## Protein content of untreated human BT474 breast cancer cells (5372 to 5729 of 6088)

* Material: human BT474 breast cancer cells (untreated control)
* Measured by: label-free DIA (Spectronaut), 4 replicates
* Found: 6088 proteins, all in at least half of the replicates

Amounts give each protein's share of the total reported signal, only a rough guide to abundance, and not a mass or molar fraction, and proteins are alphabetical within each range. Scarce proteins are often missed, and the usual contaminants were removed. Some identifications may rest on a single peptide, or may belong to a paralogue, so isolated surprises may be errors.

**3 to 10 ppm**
Lysophosphatidylserine lipase ABHD12 (ABHD12); Tyrosine-protein kinase ABL2 (ABL2); Actin-related protein 8 (ACTR8); Disintegrin and metalloproteinase domain-containing protein 15 (ADAM15); Arf-GAP with GTPase, ANK repeat and PH domain-containing protein 1 (AGAP1); Nucleic acid dioxygenase ALKBH1 (ALKBH1); Alpha-ketoglutarate-dependent dioxygenase alkB homolog 7, mitochondrial (ALKBH7); Alsin (ALS2); Nuclear protein AMMECR1 (AMMECR1); Anaphase-promoting complex subunit 11 (ANAPC11); Anaphase-promoting complex subunit 16 (ANAPC16); Protein angel homolog 2 (ANGEL2).
Ankyrin-1 (ANK1); Ankyrin repeat domain-containing protein 22 (ANKRD22); Ankyrin repeat domain-containing protein 29 (ANKRD29); Annexin A9 (ANXA9); AP-4 complex subunit epsilon-1 (AP4E1); DNA dC->dU-editing enzyme APOBEC-3F (APOBEC3F); Apolipoprotein L2 (APOL2); Protein ARK2N (ARK2N); ADP-ribosylation factor-like protein 8B (ARL8B); Autophagy-related protein 13 (ATG13); Autophagy-related protein 9A (ATG9A); ATP synthase F(0) complex subunit g, mitochondrial (ATP5MG).
ATP synthase peripheral stalk subunit b, mitochondrial (ATP5PB); Lipid droplet-regulating VLDL assembly factor AUP1 (AUP1); Beta-1,3-glucosyltransferase (B3GLCT); Breast cancer anti-estrogen resistance protein 3 (BCAR3); BMP-2-inducible protein kinase (BMP2K); Bromodomain-containing protein 1 (BRD1); BRI3-binding protein (BRI3BP); Breast cancer metastasis-suppressor 1-like protein (BRMS1L); UPF0462 protein C4orf33 (C4orf33); Uncharacterized protein C6orf47 (C6orf47); Caspase activity and apoptosis inhibitor 1 (CAAP1); CDK5 and ABL1 enzyme substrate 1 (CABLES1).
Splicing factor Cactin (CACTIN); Cell adhesion molecule 4 (CADM4); Calcium-dependent secretion activator 2 (CADPS2); Coiled-coil domain-containing protein 144A (CCDC144A/CCDC144CP); Cyclin-C (CCNC); Cyclin-T2 (CCNT2); CD59 glycoprotein (CD59); CD99 antigen (CD99); Cyclin-dependent kinase 14 (CDK14); Mitochondrial tRNA methylthiotransferase CDK5RAP1 (CDK5RAP1); Cyclin-dependent kinase inhibitor 2A (CDKN2A/CDKN2B); Inactive glycosyltransferase 25 family member 3 (CERCAM).
Rab proteins geranylgeranyltransferase component A 2 (CHML); Chromosome transmission fidelity protein 8 homolog (CHTF8); Cytoskeleton-associated protein 4 (CKAP4); Claudin-3 (CLDN3); Tetranectin (CLEC3B); Putative lipid scramblase CLPTM1 (CLPTM1); COX assembly mitochondrial protein homolog (CMC1); Consortin (CNST); Contactin-3 (CNTN3); Ceramide-1-phosphate transfer protein (CPTP); CTD small phosphatase-like protein 2 (CTDSPL2); Transmembrane ascorbate-dependent reductase CYB561 (CYB561).
NADH-cytochrome b5 reductase 2 (CYB5R2); NADH-cytochrome b5 reductase 3 (CYB5R3); Disheveled-associated activator of morphogenesis 1 (DAAM1); DDB1- and CUL4-associated factor 15 (DCAF15); Dedicator of cytokinesis protein 10 (DOCK10); Dolichyldiphosphatase 1 (DOLPP1); Diphthine--ammonia ligase (DPH6); Dolichol-phosphate mannosyltransferase subunit 1 (DPM1); Ribonuclease 3 (DROSHA); Probable E3 ubiquitin-protein ligase DTX3 (DTX3); Dual specificity protein phosphatase 16 (DUSP16); Erythroid differentiation-related factor 1 (EDRF1).
Very long chain fatty acid elongase 1 (ELOVL1); Very long chain fatty acid elongase 5 (ELOVL5); Endonuclease G, mitochondrial (ENDOG); Band 4.1-like protein 5 (EPB41L5); Ephrin type-A receptor 1 (EPHA1); Erlin-2 (ERLIN2); Coagulation factor X (F10); Protein FAM118B (FAM118B); Protein FAM177A1 (FAM177A1); Protein FAM3C (FAM3C); Protein FAM83G (FAM83G); F-BAR domain only protein 2 (FCHO2).
Bis(5'-adenosyl)-triphosphatase (FHIT); Polyphosphoinositide phosphatase (FIG4); Peptidyl-prolyl cis-trans isomerase FKBP14 (FKBP14); Flotillin-1 (FLOT1); Follistatin-related protein 1 (FSTL1); FXYD domain-containing ion transport regulator 3 (FXYD3); Polypeptide N-acetylgalactosaminyltransferase 1 (GALNT1); GAS2-like protein 1 (GAS2L1); Glucose-induced degradation protein 4 homolog (GID4); Golgi phosphoprotein 3-like (GOLPH3L); RAB6-interacting golgin (GORAB); Golgi SNAP receptor complex member 2 (GOSR2).
G patch domain-containing protein 4 (GPATCH4); Vasculin (GPBP1); Glycerophosphocholine phosphodiesterase GPCPD1 (GPCPD1); Glutamate receptor-interacting protein 2 (GRIP2/GRIP1); Glutathione S-transferase Mu 1 (GSTM1); Hexosaminidase D (HEXD); Homer protein homolog 3 (HOMER3); BLOC-3 complex member HPS4 (HPS4); BLOC-2 complex member HPS5 (HPS5); Heat shock 70 kDa protein 13 (HSPA13); Inhibitor of Bruton tyrosine kinase (IBTK); Protein-S-isoprenylcysteine O-methyltransferase (ICMT).
Immediate early response 3-interacting protein 1 (IER3IP1); Intraflagellar transport protein 74 homolog (IFT74); Immunoglobulin superfamily member 3 (IGSF3); Inhibitor of growth protein 1 (ING1); Inositol polyphosphate 5-phosphatase K (INPP5K); Interleukin-1 receptor-associated kinase 1 (IRAK1); Integrin alpha-6 (ITGA6); Inositol 1,4,5-trisphosphate-gated calcium channel ITPR2 (ITPR2); Protein JTB (JTB); KN motif and ankyrin repeat domain-containing protein 2 (KANK2); Keratinocyte-associated transmembrane protein 2 (KCT2); BTB/POZ domain-containing adapter for CUL3-mediated RhoA degradation protein 3 (KCTD10).
BTB/POZ domain-containing protein KCTD3 (KCTD3); BTB/POZ domain-containing protein KCTD5 (KCTD5); Lysine-specific demethylase 5A (KDM5A); Lysine-specific demethylase 5B (KDM5B); Lysine-specific demethylase 6A (KDM6A); Kinesin light chain 3 (KLC3); Kelch domain-containing protein 3 (KLHDC3); Kelch-like protein 7 (KLHL7); Krev interaction trapped protein 1 (KRIT1); Laminin subunit gamma-1 (LAMC1); Probable D-lactate dehydrogenase, mitochondrial (LDHD); Leukocyte receptor cluster member 8 (LENG8).
LIM domain kinase 2 (LIMK2); Protein lin-9 homolog (LIN9); Alpha-mannosidase 2 (MAN2A1); Dual specificity mitogen-activated protein kinase kinase 5 (MAP2K5); MAPK regulated corepressor interacting protein 2 (MCRIP2); Multiple epidermal growth factor-like domains protein 9 (MEGF9); 12S rRNA N(4)-cytidine methyltransferase METTL15 (METTL15); RNA-binding protein MEX3A (MEX3A); Major facilitator superfamily domain-containing protein 10 (MFSD10); MICAL-like protein 1 (MICALL1); Methylmalonic aciduria type A protein, mitochondrial (MMAA); U3 small nucleolar ribonucleoprotein protein MPP10 (MPHOSPH10).
Large ribosomal subunit protein uL30m (MRPL30); Large ribosomal subunit protein mL51 (MRPL51); Myocardin-related transcription factor A (MRTFA); ATP synthase F(0) complex subunit a (MT-ATP6); Transcription termination factor 3, mitochondrial (MTERF3); Mitochondrial fission regulator 1 (MTFR1); Methionine synthase reductase (MTRR); E3 ubiquitin-protein ligase MYCBP2 (MYCBP2); Neural cell adhesion molecule 2 (NCAM2); Nuclear distribution protein nudE-like 1 (NDEL1); NADH dehydrogenase [ubiquinone] 1 alpha subcomplex subunit 10, mitochondrial (NDUFA10); NADH dehydrogenase [ubiquinone] 1 alpha subcomplex subunit 9, mitochondrial (NDUFA9).
Neogenin (NEO1); Nuclear factor related to kappa-B-binding protein (NFRKB); MKI67 FHA domain-interacting nucleolar phosphoprotein (NIFK); NF-kappa-B-activating protein (NKAP); Atrial natriuretic peptide receptor 3 (NPR3); 2'-5'-oligoadenylate synthase 3 (OAS3); Protein odr-4 homolog (ODR4); Optineurin (OPTN); Oxysterol-binding protein-related protein 5 (OSBPL5); Oligosaccharyltransferase complex subunit OSTC (OSTC); p21-activated protein kinase-interacting protein 1 (PAK1IP1); Peptide deformylase, mitochondrial (PDF).
PHD finger protein 14 (PHF14); Pleckstrin homology-like domain family A member 3 (PHLDA3); PHD and RING finger domain-containing protein 1 (PHRF1); 5-phosphohydroxy-L-lysine phospho-lyase (PHYKPL); Progesterone-induced-blocking factor 1 (PIBF1); Phosphatidylinositol 4,5-bisphosphate 3-kinase catalytic subunit alpha isoform (PIK3CA); Membrane-associated phosphatidylinositol transfer protein 3 (PITPNM3); Paraneoplastic antigen Ma1 (PNMA1); Protein O-glucosyltransferase 1 (POGLUT1); DNA-directed RNA polymerase I subunit RPA12 (POLR1H); DNA-directed RNA polymerases I, II, and III subunit RPABC4 (POLR2K); Protein phosphatase 1L (PPM1L).
Phostensin (PPP1R18); Serine/threonine-protein phosphatase 2A regulatory subunit B'' subunit beta (PPP2R3B); Inactive tyrosine-protein kinase PRAG1 (PRAG1); PR domain zinc finger protein 10 (PRDM10); PRELI domain-containing protein 1, mitochondrial (PRELID1); Serine/threonine-protein kinase D1 (PRKD1); Proline-rich protein 12 (PRR12); PH and SEC7 domain-containing protein 1 (PSD); PC4 and SFRS1-interacting protein (PSIP1); Protein tyrosine phosphatase type IVA 1 (PTP4A1); Peroxidasin homolog (PXDN); Rab11 family-interacting protein 5 (RAB11FIP5).
Ras-related protein Rab-43 (RAB43); DNA repair and recombination protein RAD54B (RAD54B); Helicase ARIP4 (RAD54L2); Retinoic acid-induced protein 1 (RAI1); Putative ribosome-binding factor A, mitochondrial (RBFA); Retinoblastoma-like protein 2 (RBL2); RNA-binding protein 45 (RBM45); Rabenosyn-5 (RBSN); Roquin-1 (RC3H1); Retinol dehydrogenase 14 (RDH14); Proto-oncogene c-Rel (REL); Regulator of G-protein signaling 12 (RGS12).
E3 ubiquitin-protein ligase RNF138 (RNF138); E3 ubiquitin-protein ligase RNF4 (RNF4); Ribosomal RNA-processing protein 7 homolog A (RRP7A); RUN and FYVE domain-containing protein 2 (RUFY2); Phosphatidylinositol-3-phosphatase SAC1 (SACM1L); Secretory carrier-associated membrane protein 1 (SCAMP1); Secretory carrier-associated membrane protein 2 (SCAMP2); Splicing regulator SDE2 (SDE2); Succinate dehydrogenase [ubiquinone] iron-sulfur subunit, mitochondrial (SDHB); Semaphorin-3C (SEMA3C); Vesicle transport protein SFT2B (SFT2D2); Sideroflexin-1 (SFXN1).
Sphingosine-1-phosphate lyase 1 (SGPL1); SH2 domain-containing protein 3A (SH2D3A); SKA complex subunit 1 (SKA1); Spindle and kinetochore-associated protein 2 (SKA2); Ski oncogene (SKI); Sodium bicarbonate cotransporter 3 (SLC4A7); Pre-mRNA-splicing factor SLU7 (SLU7); Ribosome biogenesis protein SLX9 homolog (SLX9); Mothers against decapentaplegic homolog 3 (SMAD3); SWI/SNF-related matrix-associated actin-dependent regulator of chromatin subfamily A member 2 (SMARCA2); Protein-lysine N-methyltransferase SMYD4 (SMYD4); Sorting nexin-14 (SNX14).
Sorting nexin-29 (SNX29); Son of sevenless homolog 2 (SOS2); Protein Spindly (SPDL1); SPRY domain-containing protein 3 (SPRYD3); Single-stranded DNA-binding protein 4 (SSBP4); Transcription initiation protein SPT3 homolog (SUPT3H); Small VCP/p97-interacting protein (SVIP); Transcription initiation factor TFIID subunit 8 (TAF8); Transducin beta-like protein 2 (TBL2); Transcription elongation factor A protein 2 (TCEA2); Tudor and KH domain-containing protein (TDRKH); Transcriptional enhancer factor TEF-1 (TEAD1).
Transcriptional enhancer factor TEF-5 (TEAD3); Tectonin beta-propeller repeat-containing protein 2 (TECPR2); Terminal nucleotidyltransferase 4B (TENT4B); Telomeric repeat-binding factor 1 (TERF1); Trimethylguanosine synthase (TGS1); Mitochondrial import inner membrane translocase subunit Tim10 B (TIMM10B); Bax inhibitor 1 (TMBIM6); Protein kish-A (TMEM167A); Transmembrane protein 184C (TMEM184C); Transmembrane protein 43 (TMEM43); Transmembrane protein 50B (TMEM50B); Transmembrane protein 70, mitochondrial (TMEM70).
Target of EGR1 protein 1 (TOE1); Three-prime repair exonuclease 1 (TREX1); E3 ubiquitin-protein ligase TRIM37 (TRIM37); E3 ubiquitin-protein ligase TRIM38 (TRIM38); Mitochondrial tRNA-specific 2-thiouridylase 1 (TRMU); Tsukushi (TSKU); 18S rRNA aminocarboxypropyltransferase (TSR3); Tetratricopeptide repeat protein 21B (TTC21B); Tetratricopeptide repeat protein 33 (TTC33); Twisted gastrulation protein homolog 1 (TWSG1); Thioredoxin-like protein 4B (TXNL4B); Ubinuclein-2 (UBN2).
Cytochrome b-c1 complex subunit Rieske, mitochondrial (UQCRFS1); Guanine nucleotide exchange factor VAV3 (VAV3); Non-selective voltage-gated ion channel VDAC3 (VDAC3); Transcription cofactor vestigial-like protein 4 (VGLL4); Vacuole membrane protein 1 (VMP1); Vacuolar protein sorting-associated protein 37A (VPS37A); Serine/threonine-protein kinase VRK3 (VRK3); WASH complex subunit 2C (WASHC2C); WD repeat-containing protein 25 (WDR25); WD and tetratricopeptide repeats protein 1 (WDTC1); Telomerase Cajal body protein 1 (WRAP53); WD repeat-containing protein WRAP73 (WRAP73).
Y-box-binding protein 2 (YBX2); Probable splicing factor YJU2B (YJU2B); E3 SUMO-protein ligase ZBED1 (ZBED1); Zinc finger C3H1 domain-containing protein (ZFC3H1); Zinc finger protein 64 (ZFP64); Zinc finger protein 106 (ZNF106); Zinc finger protein 131 (ZNF131); Zinc finger protein 320 (ZNF320); Zinc finger protein 569 (ZNF569); Zinc finger protein 732 (ZNF732/ZNF141); E3 ubiquitin-protein ligase ZNRF1 (ZNRF1).

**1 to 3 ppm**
Anaphase-promoting complex subunit 10 (ANAPC10); Rho GTPase-activating protein 29 (ARHGAP29); Rho guanine nucleotide exchange factor 10 (ARHGEF10); Rho guanine nucleotide exchange factor 40 (ARHGEF40); Rho guanine nucleotide exchange factor 6 (ARHGEF6); ARL14 effector protein (ARL14EP); Ankyrin repeat and SOCS box protein 3 (ASB3); Breast carcinoma-amplified sequence 4 (BCAS4).
Coiled-coil domain-containing protein 174 (CCDC174); Cyclin-L2 (CCNL2); Centrosomal protein of 95 kDa (CEP95); Ceramide synthase 4 (CERS4); Rab proteins geranylgeranyltransferase component A 1 (CHM); CLK4-associating serine/arginine rich protein (CLASRP); Atypical kinase COQ8B, mitochondrial (COQ8B); Cytochrome c oxidase subunit 7A2, mitochondrial (COX7A2).
Casein kinase I isoform gamma-2 (CSNK1G2); Cystatin-SN (CST1); Lanosterol 14-alpha demethylase (CYP51A1); Probable ATP-dependent RNA helicase DDX28 (DDX28); DnaJ homolog subfamily B member 12 (DNAJB12); Dedicator of cytokinesis protein 5 (DOCK5); Denticleless protein homolog (DTL); Engulfment and cell motility protein 2 (ELMO2).
Enhancer of polycomb homolog 1 (EPC1); Endoplasmic reticulum-Golgi intermediate compartment protein 2 (ERGIC2); Fatty acid-binding protein, intestinal (FABP2); Protein FAM118A (FAM118A); Fanconi anemia group A protein (FANCA); F-box/LRR-repeat protein 17 (FBXL17); F-box only protein 30 (FBXO30); Protein FRA10AC1 (FRA10AC1).
GRAM domain-containing protein 4 (GRAMD4); Glutathione S-transferase A4 (GSTA4); Hepatocyte growth factor activator serine protease (HGFAC); Heat shock 70 kDa protein 12A (HSPA12A); Interferon-induced helicase C domain-containing protein 1 (IFIH1); Ubiquitin-like protein ISG15 (ISG15); Protein ITPRID2 (ITPRID2); Junction-mediating and -regulatory protein (JMY).
Kelch repeat and BTB domain-containing protein 7 (KBTBD7); Krueppel-like factor 3 (KLF3); Mediator of RNA polymerase II transcription subunit 28 (MED28); Glutathione S-transferase 3, mitochondrial (MGST3); Mitochondrial carrier homolog 2 (MTCH2); Protein MTSS 2 (MTSS2); Endonuclease 8-like 2 (NEIL2); RNA-binding protein Nova-1 (NOVA1/NOVA2).
Numb-like protein (NUMBL); Lysine-specific demethylase PHF2 (PHF2); Tyrosine-protein phosphatase non-receptor type 3 (PTPN3); Rap guanine nucleotide exchange factor 2 (RAPGEF2); Retinoic acid receptor alpha (RARA); Mitochondrial mRNA pseudouridine synthase RPUSD3 (RPUSD3); Protein transport protein Sec61 subunit gamma (SEC61G); Sentrin-specific protease 2 (SENP2).
Nucleotide exchange factor SIL1 (SIL1); Tricarboxylate transport protein, mitochondrial (SLC25A1); Sodium-dependent multivitamin transporter (SLC5A6); SWI/SNF-related matrix-associated actin-dependent regulator of chromatin subfamily A-like protein 1 (SMARCAL1); Transcription factor Sp2 (SP2); Squalene monooxygenase (SQLE); Transcription factor SPT20 homolog (SUPT20H); Transcription initiation factor TFIID subunit 1 (TAF1/TAF1L).
Protein TASOR 2 (TASOR2); Transcription elongation factor A protein-like 1 (TCEAL1); Transmembrane protein 164 (TMEM164); Regulator of nonsense transcripts 3A (UPF3A); Protein N-lysine methyltransferase METTL21D (VCPKMT); Bifunctional 3'-5' exonuclease/ATP-dependent helicase WRN (WRN); Zinc finger MYM-type protein 1 (ZMYM1).